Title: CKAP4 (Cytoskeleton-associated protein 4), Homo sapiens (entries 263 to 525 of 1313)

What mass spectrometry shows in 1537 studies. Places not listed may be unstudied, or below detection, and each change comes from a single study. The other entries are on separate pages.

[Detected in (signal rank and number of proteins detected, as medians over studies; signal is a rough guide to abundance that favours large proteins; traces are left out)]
  ARPE-19 cells | #270 of 6600 (2 studies, 89 to 450)
  HT-1080 cells | #240 of 5000 (5 studies, 95 to 490)
  breast tumor | #200 of 3700 (8 studies, middle half 160 to 260)
  lung tumor | #230 of 4700 (5 studies, 120 to 470)
  coronary artery endothelial cells | #210 of 3900 (4 studies, 75 to 340)
  cortical neurons | #160 of 2200 (1 study)
  MDA-MB-231-LM2 cells | #260 of 5600 (1 study)
  neural stem cells | #320 of 8400 (2 studies, 180 to 460)
  cerebral organoids | #260 of 5400 (9 studies, middle half 160 to 450)
  gastric cancer cell lines | #310 of 7500 (1 study)
  RCC4 cells | #290 of 6300 (1 study)
  C3A cells | #210 of 3400 (1 study)
  293T cells (Homo sapiens with Severe acute respiratory syndrome coronavirus 2) | #320 of 7600 (1 study)
  HepG2 cells | #280 of 5800 (21 studies, middle half 150 to 470)
  lung fibroblasts on scaffold | #73 of 390 (1 study)
  N/TERT keratinocytes | #250 of 4700 (1 study)
  colorectal cancer organoids | #290 of 6200 (3 studies, 200 to 870)
  pancreas | #220 of 3600 (6 studies, 140 to 490)
  liver microtissues | #140 of 1300 (1 study)
  Huh7 cells (Homo sapiens with Dengue virus) | #160 of 1800 (1 study)
  OCI-AML3 cells | #250 of 4300 (3 studies, 40 to 750)
  Calu-3 cells (Homo sapiens with Severe acute respiratory syndrome coronavirus 2) | #330 of 7400 (4 studies, 120 to 2100)
  VM-Cub-1 cells | #190 of 2400 (1 study)
  UPMD2 cells | #210 of 3200 (1 study)
  Mast97 cells | #360 of 8700 (1 study)
  BPH1 cells | #150 of 1600 (1 study)
  A549 cells (Homo sapiens with Simian adenovirus Y25 with Severe acute respiratory syndrome coronavirus 2) | #310 of 6400 (1 study)
  UPMM2 cells | #210 of 3000 (1 study)
  cartilage | #97 of 620 (1 study)
  2102Ep cells | #220 of 3200 (1 study)
  NT2-D1 cells | #270 of 4800 (1 study)
  limbal epithelial stem cells | #250 of 4100 (1 study)
  urothelial cells | #340 of 7500 (1 study)
  amnion | #180 of 2100 (1 study)
  SiHa cells (Homo sapiens with Human papillomavirus type 16) | #250 of 3900 (1 study)
  nasal mucosa | #200 of 2400 (2 studies, 120 to 280)
  iPSC-derived cortical neurons | #300 of 5500 (2 studies, 160 to 440)
  KURAMOCHI cells | #290 of 5100 (1 study)
  transplanted colon organoids | #280 of 4700 (1 study)
  Huh7 cells (Homo sapiens with Poliovirus) | #170 of 1800 (1 study)
  KM12 cells | #300 of 5500 (2 studies, 190 to 410)
  iPSC-derived cardiomyocytes | #280 of 4600 (8 studies, middle half 180 to 330)
  IGROV1 cells | #300 of 5200 (1 study)
  KMS-34 cells | #280 of 4700 (1 study)
  oral squamous cell carcinoma tissue | #170 of 1700 (1 study)
  urothelial cells (Homo sapiens with BK polyomavirus) | #360 of 7500 (1 study)
  colon mucosa | #260 of 3700 (4 studies, 160 to 500)
  exocrine pancreas parenchyma | #210 of 2500 (1 study)
  medulloblastoma | #380 of 7700 (2 studies, 300 to 450)
  HBEC3-KT cells | #290 of 4600 (1 study)
  Caco-2 cells (Homo sapiens with Severe acute respiratory syndrome coronavirus 2) | #310 of 5100 (4 studies, 150 to 590)
  BLM cells | #380 of 7700 (1 study)
  LS180 cells | #450 of 11000 (1 study)
  glioma stem cells | #370 of 7000 (3 studies, 150 to 850)
  SK-MEL-147 cells | #390 of 8000 (1 study)
  pancreatic islets | #300 of 4700 (3 studies, 120 to 680)
  451Lu cells | #280 of 4000 (1 study)
  ReN-derived astrocytes | #220 of 2300 (1 study)
  exocrine pancreas | #340 of 5800 (2 studies, 260 to 430)
  iPSC-derived midbrain dopaminergic neurons | #370 of 6800 (2 studies, 340 to 400)
  KCNR cells | #420 of 8700 (1 study)
  occipital artery | #290 of 4200 (1 study)
  SCaBER cells | #330 of 5400 (1 study)
  A549 cells | #350 of 6200 (32 studies, middle half 220 to 510)
  A673 cells | #350 of 5900 (2 studies, 240 to 450)
  skin organoid epidermis | #380 of 7100 (1 study)
  pancreatic stroma | #200 of 2000 (1 study)
  stem cell-derived cerebral organoids | #340 of 5600 (1 study)
  Ishikawa cells | #330 of 5400 (2 studies, 110 to 560)
  U2OS cells | #320 of 4800 (20 studies, middle half 160 to 420)
  NB1 cells | #420 of 8300 (2 studies, 180 to 670)
  iPSC-derived dopaminergic neurons | #430 of 8800 (1 study)
  choroid plexus organoids | #370 of 6300 (1 study)
  prostate tumor xenograft | #180 of 1500 (1 study)
  SCC13 cells | #310 of 4400 (1 study)
  HEK293T cells (Homo sapiens with Severe acute respiratory syndrome coronavirus 2) | #340 of 5200 (1 study)
  NUGC-4 cells | #230 of 2300 (1 study)
  organotypic epidermis | #380 of 6700 (1 study)
  ACHN cells | #280 of 3400 (1 study)
  U-87 MG cells | #340 of 5200 (4 studies, 170 to 990)
  cervical squamous cell carcinoma cells | #380 of 6300 (1 study)
  skin dermal-epidermal junction | #140 of 920 (1 study)
  A549 cells (Homo sapiens with Influenza A virus) | #400 of 7100 (4 studies, 92 to 470)
  telencephalic organoids | #370 of 5900 (1 study)
  MAST109 cells | #450 of 8700 (1 study)
  colorectal adenoma | #350 of 5200 (2 studies, 200 to 500)
  honeycomb cyst airway | #290 of 3500 (1 study)
  hCMEC/D3 cells | #360 of 5500 (2 studies, 270 to 450)
  AC16 cells | #390 of 6500 (2 studies, 240 to 530)
  MDA-MB-435 cells | #220 of 2000 (1 study)
  adrenal gland | #380 of 6300 (3 studies, 270 to 410)
  bile duct | #260 of 2800 (2 studies, 100 to 410)
  endometrial organoids | #160 of 1100 (1 study)
  BT40 cells | #340 of 4600 (1 study)
  cancer cell lines | #420 of 6900 (2 studies, 250 to 590)
  HCT-15 cells | #390 of 5900 (2 studies, 270 to 500)
  Patu-T cells | #270 of 2800 (1 study)
  cardiac organoids | #370 of 5200 (2 studies, 280 to 450)
  LM3 cells | #370 of 5300 (1 study)
  keratinocytes | #330 of 4100 (6 studies, 120 to 430)
  dermis | #240 of 2300 (3 studies, 44 to 730)
  LGG275 astrocytoma cells | #370 of 5300 (1 study)
  LNCaP cells | #360 of 5000 (8 studies, middle half 310 to 450)
  Flp-In T-REx 293 cells | #470 of 8300 (1 study)
  intracellular in epithelial cells (Pseudomonas aeruginosa with Homo sapiens) | #340 of 4200 (1 study)
  HMC3 cells | #460 of 8100 (2 studies, 200 to 720)
  293T cells | #380 of 5400 (2 studies, 300 to 450)
  OVCAR-8 cells | #330 of 4100 (2 studies, 240 to 420)
  medulloblastoma tumor | #470 of 8300 (1 study)
  Merkel cell carcinoma xenograft tumor (Homo sapiens with Mus musculus) | #540 of 11000 (1 study)
  induced neurons | #400 of 5900 (5 studies, 140 to 610)
  melanoma tumor | #270 of 2700 (1 study)
  92-1 cells | #280 of 2900 (1 study)
  UM-UC-3 cells | #340 of 4100 (2 studies, 210 to 470)
  low-density neutrophils | #300 of 3200 (1 study)
  A549 cells (Homo sapiens with Severe acute respiratory syndrome coronavirus 2) | #340 of 4100 (4 studies, 140 to 680)
  neural progenitor cells | #430 of 6500 (4 studies, 150 to 560)
  WM-266-4 cells | #260 of 2500 (1 study)
  oral squamous cell carcinoma | #360 of 4600 (1 study)
  HGEK-16 gingival keratinocytes (Homo sapiens with Aggregatibacter aphrophilus) | #310 of 3300 (1 study)
  colon organoids | #390 of 5400 (2 studies, 330 to 460)
  KM12C cells | #440 of 6800 (1 study)
  MFM223 and MDA-MB-231 cells | #450 of 6900 (1 study)
  prostate cancer cells | #360 of 4500 (4 studies, 91 to 850)
  colon goblet cells | #440 of 6800 (1 study)
  HGEK-16 gingival keratinocytes (Homo sapiens with Aggregatibacter aphrophilus with Aggregatibacter actinomycetemcomitans) | #310 of 3300 (1 study)
  cultured adipocytes | #420 of 6000 (1 study)
  LNCaP-abl cells | #230 of 1900 (1 study)
  colon | #360 of 4300 (9 studies, middle half 240 to 490)
  RD cells (Homo sapiens with Enterovirus A71) | #280 of 2600 (1 study)
  KM12L4a cells | #410 of 5600 (1 study)
  SK-HEP-1 cells | #330 of 3600 (1 study)
  head and neck squamous cell carcinoma tumor | #530 of 9200 (1 study)
  EBC-1 cells | #390 of 5000 (2 studies, 97 to 680)
  uterine fluid | #270 of 2400 (1 study)
  SW1990 cells | #460 of 7000 (1 study)
  BeWo b30 cells | #350 of 4000 (1 study)
  adipose-derived stem cells | #310 of 3100 (1 study)
  teratoma | #330 of 3400 (1 study)
  HCC38 cells | #170 of 960 (1 study)
  adipose tissue mast cells | #310 of 3000 (1 study)
  neurons | #430 of 5800 (1 study)
  Caki-1 cells | #270 of 2200 (3 studies, 160 to 290)
  patient-derived tumoroids | #460 of 6600 (1 study)
  JHOC-5 cells | #470 of 6900 (2 studies, 280 to 660)
  A431 cells | #450 of 6200 (4 studies, 270 to 790)
  colon submucosa/wall | #320 of 3000 (1 study)
  thyroid gland | #370 of 4000 (3 studies, 340 to 590)
  143B cells | #390 of 4500 (1 study)
  Huh7 cells (Homo sapiens with Zika virus) | #250 of 1800 (1 study)
  Huh-7 Lunet cells | #300 of 2700 (1 study)
  LM2 cells | #500 of 7400 (1 study)
  lung | #330 of 3100 (11 studies, middle half 190 to 550)
  LPS141 cells | #480 of 6600 (1 study)
  Huh7 xenograft tumor (Homo sapiens with Mus musculus) | #390 of 4400 (1 study)
  OSU-CLL cells | #170 of 840 (1 study)
  SUM159PT cells | #440 of 5600 (6 studies, 110 to 3800)
  OMM2.5 cells | #340 of 3400 (1 study)
  OCI-AML2 cells | #430 of 5200 (2 studies, 350 to 510)
  PEO1 cells | #480 of 6300 (1 study)
  NT2 cells | #470 of 6100 (2 studies, 290 to 650)
  RPTEC/TERT1 cells | #350 of 3300 (2 studies, 230 to 460)
  stratum corneum | #360 of 3500 (1 study)
  OECM-1 cells | #500 of 6700 (1 study)
  H1975 cells | #330 of 3000 (1 study)
  right atrium | #440 of 5200 (2 studies, 280 to 610)
  distal colon | #240 of 1600 (1 study)
  SNU-C5 cells (Homo sapiens with Escherichia coli) | #590 of 9100 (1 study)
  A549 cells (Homo sapiens with Influenza B virus) | #450 of 5300 (1 study)
  iPSC-derived neurons | #510 of 6800 (6 studies, 270 to 1000)
  cultured breast cell line | #520 of 6900 (1 study)
  GP2d cells | #490 of 6200 (1 study)
  chronic lymphocytic leukemia cells | #380 of 3800 (3 studies, 220 to 680)
  iPS cells | #360 of 3400 (5 studies, 340 to 650)
  NCI-H838 cells | #350 of 3100 (1 study)
  colorectal tumor | #400 of 4000 (5 studies, 240 to 660)
  HAP1 cells | #530 of 7000 (12 studies, middle half 410 to 660)
  OVCAR-3 cells | #590 of 8700 (2 studies, 530 to 640)
  pluripotent stem cells | #480 of 5600 (1 study)
  glioblastoma tumor | #350 of 3100 (1 study)
  HaCaT cells (Homo sapiens with Human alphaherpesvirus 1) | #480 of 5800 (1 study)
  MCF10A cells | #370 of 3400 (11 studies, middle half 280 to 510)
  HGEK-16 gingival keratinocytes (Homo sapiens with Aggregatibacter actinomycetemcomitans) | #370 of 3300 (1 study)
  glioblastoma | #380 of 3400 (8 studies, middle half 160 to 500)
  induced pluripotent stem cells | #540 of 7000 (20 studies, middle half 420 to 750)
  bone marrow mesenchymal progenitor cells | #380 of 3500 (1 study)
  H4 neuroglioma cells | #380 of 3500 (1 study)
  liver metastasis | #540 of 7000 (1 study)
  prefrontal cortex | #600 of 8500 (1 study)
  T-REx-293 cells | #550 of 7100 (2 studies, 340 to 750)
  sonicate fluid | #340 of 2700 (1 study)
  H1944 cells | #340 of 2700 (1 study)
  MDA-MB-468 cells | #520 of 6200 (4 studies, 340 to 660)
  ileum | #400 of 3500 (1 study)
  double-positive cells | #510 of 5800 (1 study)
  ES-2 cells | #470 of 4800 (1 study)
  epidermis of skin equivalent | #410 of 3700 (1 study)
  NALM-6 cells | #610 of 8100 (1 study)
  mature scar | #250 of 1400 (1 study)
  SK-N-BE(2) cells | #550 of 6600 (2 studies, 500 to 600)
  QBI-293 cells | #560 of 7000 (1 study)
  A2780 cells | #530 of 6100 (4 studies, 320 to 1700)
  pancreatic β-like cell spheroids | #330 of 2400 (1 study)
  prostate cancer organoids | #570 of 7100 (1 study)
  esophagus | #360 of 2800 (6 studies, 200 to 570)
  SQ20B cells | #390 of 3200 (1 study)
  BT-549 cells | #520 of 5900 (4 studies, 380 to 1700)
  Hs68 cells | #230 of 1200 (1 study)
  SNU-C5 cells | #620 of 8000 (1 study)
  LX-2 cells | #590 of 7300 (2 studies, 380 to 800)
  glomerulus | #280 of 1600 (6 studies, 170 to 490)
  HGEK-16 gingival keratinocytes | #390 of 3100 (1 study)
  MDA-MB-415 cells | #440 of 4000 (1 study)
  SK-N-BE(2) cells (Homo sapiens with Human alphaherpesvirus 3) | #520 of 5600 (1 study)
  HPDE cells | #350 of 2500 (1 study)
  T47D cells | #460 of 4300 (8 studies, middle half 400 to 870)
  MO3.13 cells | #300 of 1800 (4 studies, 150 to 620)
  HPAF-II cells | #370 of 2700 (3 studies, 320 to 490)
  nasal epithelium ALI culture (Homo sapiens with Severe acute respiratory syndrome coronavirus 2) | #470 of 4300 (1 study)
  ileal surface epithelium | #230 of 1100 (1 study)
  VL-17A cells | #560 of 6100 (1 study)
  brain organoids (Homo sapiens with Oropouche virus) | #520 of 5200 (1 study)
  breast lobules | #220 of 900 (1 study)
  HEK293 cells | #530 of 5400 (53 studies, middle half 350 to 840)
  embryonic stem cells | #610 of 7100 (6 studies, 210 to 1100)
  proximal colon | #280 of 1600 (1 study)
  ascending colon | #340 of 2300 (1 study)
  retina | #470 of 4100 (2 studies, 300 to 640)
  left atrial appendage | #340 of 2200 (1 study)
  MM.1S cells | #540 of 5400 (7 studies, 100 to 3800)
  IMR-32 cells | #420 of 3200 (1 study)
  iPSC-derived midbrain progenitor cells | #610 of 6700 (1 study)
  RMG-1 cells | #380 of 2500 (1 study)
  DLD-1 cells | #460 of 3800 (9 studies, middle half 280 to 560)
  Hs 578T cells | #560 of 5600 (2 studies, 29 to 1100)
  KBM-7 cells | #650 of 7500 (1 study)
  skin | #340 of 2000 (13 studies, middle half 300 to 450)
  LS1034 cells | #680 of 7900 (1 study)
  kidney tubules | #540 of 5000 (1 study)
  monocyte-derived macrophages | #480 of 3900 (10 studies, middle half 410 to 660)
  pancreatic ductal adenocarcinoma cells | #290 of 1400 (1 study)
  HCT116 cells | #550 of 5100 (34 studies, middle half 400 to 770)
  peripheral blood mononuclear cells | #600 of 5900 (5 studies, 140 to 1200)
  D283 Med cells | #760 of 9600 (1 study)
  umbilical artery | #170 of 500 (1 study)
  lung adenocarcinoma cells | #660 of 7100 (2 studies, 140 to 1200)
  THP-1 macrophages (Homo sapiens with Vaccinia virus) | #660 of 7200 (1 study)
  A375 cells | #590 of 5600 (16 studies, middle half 370 to 870)
  epidermal keratinocytes | #430 of 2900 (3 studies, 160 to 640)
  A549-ACE2 cells (Homo sapiens with Severe acute respiratory syndrome coronavirus 2) | #590 of 5700 (3 studies, 120 to 640)
  kidney tubulointerstitium | #650 of 6800 (1 study)
  KM12SM cells | #640 of 6700 (1 study)
  HaCaT cells | #400 of 2500 (9 studies, middle half 340 to 540)
  pancreatic stellate cells | #420 of 2800 (2 studies, 190 to 640)
  RT-112 cells | #410 of 2600 (1 study)
  alveoli | #300 of 1400 (1 study)
  hepatocyte-like cells | #460 of 3300 (1 study)
  small airway | #420 of 2600 (1 study)
  spleen | #460 of 3200 (1 study)
  HCC827 cells | #550 of 4500 (2 studies, 110 to 980)
  neuroblastoma cells | #320 of 1600 (3 studies, 230 to 710)
  left atrium | #590 of 5300 (1 study)
  renal proximal tubular epithelial cells | #720 of 7500 (1 study)